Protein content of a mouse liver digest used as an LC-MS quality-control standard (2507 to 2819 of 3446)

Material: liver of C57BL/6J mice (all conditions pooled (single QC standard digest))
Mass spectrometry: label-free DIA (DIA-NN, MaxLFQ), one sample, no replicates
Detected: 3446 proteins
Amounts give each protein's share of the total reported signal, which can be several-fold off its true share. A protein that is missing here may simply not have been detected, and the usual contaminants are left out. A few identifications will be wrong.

2507. Fdx2  17 ppm
2508. Mrpl2  17 ppm
2509. Slmap  17 ppm
2510. Rilp  17 ppm
2511. Top1  17 ppm
2512. Tm9sf1  17 ppm
2513. Smarca5  17 ppm
2514. Gpx3  17 ppm
2515. Vamp7  17 ppm
2516. Mipep  17 ppm
2517. Hpcal1  17 ppm
2518. Rnf213  17 ppm
2519. Smap1  17 ppm
2520. Amy1  17 ppm
2521. Gadd45gip1  17 ppm
2522. Pin1  17 ppm
2523. Usp47  17 ppm
2524. Abraxas2  17 ppm
2525. Uqcc3  17 ppm
2526. Rex1bd  17 ppm
2527. Fbxo6  17 ppm
2528. Pex39  17 ppm
2529. Phlda1  17 ppm
2530. Acsl4  17 ppm
2531. Snap23  17 ppm
2532. Stard4  17 ppm
2533. Jak1  17 ppm
2534. Abcd1  17 ppm
2535. Cdk20  17 ppm
2536. Mrps26  17 ppm
2537. Cd82  16 ppm
2538. Isg15  16 ppm
2539. Septin10  16 ppm
2540. Cyrib  16 ppm
2541. Dtnb  16 ppm
2542. Selenot  16 ppm
2543. Fam234a  16 ppm
2544. Rab3gap2  16 ppm
2545. Hectd1  16 ppm
2546. Serpind1  16 ppm
2547. Neu1  16 ppm
2548. Tinagl1  16 ppm
2549. Nek7  16 ppm
2550. Commd3  16 ppm
2551. Spag9  16 ppm
2552. Pcmt1  16 ppm
2553. Ube3a  16 ppm
2554. Luc7l3  16 ppm
2555. Snap47  16 ppm
2556. Itsn1  16 ppm
2557. Clcc1  16 ppm
2558. Dmd  16 ppm
2559. Ppfibp2  16 ppm
2560. Tigar  16 ppm
2561. Rad21  16 ppm
2562. Stau1  16 ppm
2563. Nif3l1  16 ppm
2564. Nucb2  16 ppm
2565. Abhd16a  16 ppm
2566. Abcg8  16 ppm
2567. Timm10b  16 ppm
2568. Acbd3  16 ppm
2569. Ormdl2  16 ppm
2570. Aup1  16 ppm
2571. Ecsit  16 ppm
2572. Arih1  16 ppm
2573. Rufy3  16 ppm
2574. Polr2b  16 ppm
2575. Sart3  16 ppm
2576. Nudt14  16 ppm
2577. Cyp20a1  16 ppm
2578. Nop10  16 ppm
2579. Pml  16 ppm
2580. Miga2  16 ppm
2581. Trappc1  16 ppm
2582. Snx4  16 ppm
2583. Adam10  16 ppm
2584. Fxr1  16 ppm
2585. Mrpl46  16 ppm
2586. Mrpl14  16 ppm
2587. Abhd5  16 ppm
2588. Hk2  16 ppm
2589. Stx12  16 ppm
2590. Add1  16 ppm
2591. Iqgap1  16 ppm
2592. Smu1  16 ppm
2593. Prpf4  16 ppm
2594. Smarca2  16 ppm
2595. Prpf6  16 ppm
2596. Casp8  16 ppm
2597. Dcun1d1  15 ppm
2598. Trim14  15 ppm
2599. Nubpl  15 ppm
2600. Lgals8  15 ppm
2601. Q9CRC3, UPF0235 protein C15orf40 homolog  15 ppm
2602. Dhrs11  15 ppm
2603. Itga1  15 ppm
2604. Pelo  15 ppm
2605. Pigs  15 ppm
2606. Fyco1  15 ppm
2607. Epb41l2  15 ppm
2608. Mrpl39  15 ppm
2609. Prpf40a  15 ppm
2610. Bche  15 ppm
2611. Vars2  15 ppm
2612. Supv3l1  15 ppm
2613. Tbc1d15  15 ppm
2614. Stx18  15 ppm
2615. Prkag1  15 ppm
2616. Tsr1  15 ppm
2617. Clpb  15 ppm
2618. Klc4  15 ppm
2619. Ggct  15 ppm
2620. Abhd15  15 ppm
2621. Ube2z  15 ppm
2622. Marcksl1  15 ppm
2623. Pi4k2a  15 ppm
2624. Hs1bp3  15 ppm
2625. Gopc  15 ppm
2626. Grb7  15 ppm
2627. Psmb10  15 ppm
2628. Pcmtd1  15 ppm
2629. Pigk  15 ppm
2630. Ppme1  15 ppm
2631. Trappc6b  15 ppm
2632. Elac2  15 ppm
2633. Mrps31  15 ppm
2634. Oasl1  15 ppm
2635. Dync1li2  15 ppm
2636. Rdh14  15 ppm
2637. Gmpr2  15 ppm
2638. Tpd52  15 ppm
2639. Appl1  15 ppm
2640. Ppig  15 ppm
2641. Aspa  15 ppm
2642. Rab3gap1  15 ppm
2643. Rnmt  15 ppm
2644. Actr1a  15 ppm
2645. Dnajb12  15 ppm
2646. Gsk3b  15 ppm
2647. Lamb2  15 ppm
2648. Rnf181  15 ppm
2649. Inhca  14 ppm
2650. Nceh1  14 ppm
2651. Cdkn2aip  14 ppm
2652. Abhd6  14 ppm
2653. Tradd  14 ppm
2654. Abhd4  14 ppm
2655. Dhx30  14 ppm
2656. Vps45  14 ppm
2657. Syap1  14 ppm
2658. Arhgef1  14 ppm
2659. Nhp2  14 ppm
2660. Smarcc2  14 ppm
2661. Supt5h  14 ppm
2662. Glyr1  14 ppm
2663. Otud6b  14 ppm
2664. Mpp1  14 ppm
2665. Sat2  14 ppm
2666. Smpdl3a  14 ppm
2667. Clptm1  14 ppm
2668. Hpn  14 ppm
2669. Ube2r2  14 ppm
2670. Tmlhe  14 ppm
2671. Arrb1  14 ppm
2672. Uba6  14 ppm
2673. Akt2  14 ppm
2674. Ppm1f  14 ppm
2675. Tpk1  14 ppm
2676. Wbp11  14 ppm
2677. Osgep  14 ppm
2678. Gtpbp4  14 ppm
2679. Dtymk  14 ppm
2680. Rcn1  14 ppm
2681. Ngly1  14 ppm
2682. Nagk  14 ppm
2683. Adprs  14 ppm
2684. Swap70  14 ppm
2685. Ubtf  14 ppm
2686. Igfbp7  14 ppm
2687. Emc10  14 ppm
2688. Itga5  14 ppm
2689. Dgat1  14 ppm
2690. Trmt10c  14 ppm
2691. Helz2  14 ppm
2692. Elp3  14 ppm
2693. Dnajb4  14 ppm
2694. Habp4  14 ppm
2695. Timm10  14 ppm
2696. Elp2  14 ppm
2697. Atp6v1c1  14 ppm
2698. Shtn1  14 ppm
2699. Supt16h  14 ppm
2700. Stxbp3  14 ppm
2701. Hcfc1  14 ppm
2702. Dnajc1  14 ppm
2703. Trim56  14 ppm
2704. Q9CYS6, Uncharacterized protein C2orf72 homolog  14 ppm
2705. Prpf31  14 ppm
2706. Sdf2  14 ppm
2707. Cisd2  14 ppm
2708. Nploc4  14 ppm
2709. Srrm1  14 ppm
2710. Timm29  14 ppm
2711. Grsf1  14 ppm
2712. Map2k4  14 ppm
2713. Cggbp1  14 ppm
2714. Manba  14 ppm
2715. Vps26c  14 ppm
2716. Gtpbp1  14 ppm
2717. Mrpl41  14 ppm
2718. Man2c1  14 ppm
2719. Sf3b6  14 ppm
2720. Nae1  14 ppm
2721. Eny2  14 ppm
2722. Aif1  14 ppm
2723. Vac14  13 ppm
2724. Trappc4  13 ppm
2725. Gpld1  13 ppm
2726. Dnajb1  13 ppm
2727. Rpa1  13 ppm
2728. Sars2  13 ppm
2729. Rai14  13 ppm
2730. Pld4  13 ppm
2731. Txndc15  13 ppm
2732. Lancl2  13 ppm
2733. Ptcd2  13 ppm
2734. Prkra  13 ppm
2735. Farp2  13 ppm
2736. Mrpl40  13 ppm
2737. Cryzl1  13 ppm
2738. Ccdc22  13 ppm
2739. Guk1  13 ppm
2740. Ppp2r2a  13 ppm
2741. Ndufaf4  13 ppm
2742. Gapvd1  13 ppm
2743. Cox7a2l  13 ppm
2744. Hgsnat  13 ppm
2745. Irak4  13 ppm
2746. Engase  13 ppm
2747. Aasdhppt  13 ppm
2748. Alg2  13 ppm
2749. Sdhc  13 ppm
2750. Pbdc1  13 ppm
2751. Tmed1  13 ppm
2752. Cygb  13 ppm
2753. Gga1  13 ppm
2754. S100a10  13 ppm
2755. Dctn1  13 ppm
2756. Dtd1  13 ppm
2757. Mrpl10  13 ppm
2758. Ptgs1  13 ppm
2759. Rcc2  13 ppm
2760. Bud31  13 ppm
2761. Ppp5c  13 ppm
2762. Lcat  13 ppm
2763. Kif1c  13 ppm
2764. Ppp2r5a  13 ppm
2765. Atpaf2  13 ppm
2766. Araf  13 ppm
2767. Lman2l  13 ppm
2768. C1s1  13 ppm
2769. Scamp1  13 ppm
2770. Tomm34  13 ppm
2771. Chtop  13 ppm
2772. Tap2  13 ppm
2773. Cog7  13 ppm
2774. Pea15  13 ppm
2775. Daglb  13 ppm
2776. Get4  13 ppm
2777. Sorbs3  13 ppm
2778. Zc3h15  13 ppm
2779. Stx4  13 ppm
2780. Ceacam2  13 ppm
2781. Cnot10  13 ppm
2782. Zyx  13 ppm
2783. Ergic3  13 ppm
2784. Palmd  12 ppm
2785. Ascc3  12 ppm
2786. Tbrg4  12 ppm
2787. Ppp1r12a  12 ppm
2788. Pxn  12 ppm
2789. Epm2aip1  12 ppm
2790. Snx27  12 ppm
2791. Itch  12 ppm
2792. Hmgb3  12 ppm
2793. Mtfr1l  12 ppm
2794. Nck1  12 ppm
2795. Armt1  12 ppm
2796. Epdr1  12 ppm
2797. Tefm  12 ppm
2798. Tbc1d17  12 ppm
2799. Exosc7  12 ppm
2800. Atxn2l  12 ppm
2801. Zfyve1  12 ppm
2802. Fbxo3  12 ppm
2803. Hypk  12 ppm
2804. Cdc73  12 ppm
2805. Usp7  12 ppm
2806. C9  12 ppm
2807. Ptp4a1  12 ppm
2808. Atg4b  12 ppm
2809. Edc4  12 ppm
2810. Dync1i2  12 ppm
2811. Lrba  12 ppm
2812. Wdr45  12 ppm
2813. Ascc2  12 ppm
2814. Nfkb1  12 ppm
2815. Kank2  12 ppm
2816. Psme4  12 ppm
2817. Tram1  12 ppm
2818. Hmgb2  12 ppm
2819. Dis3  12 ppm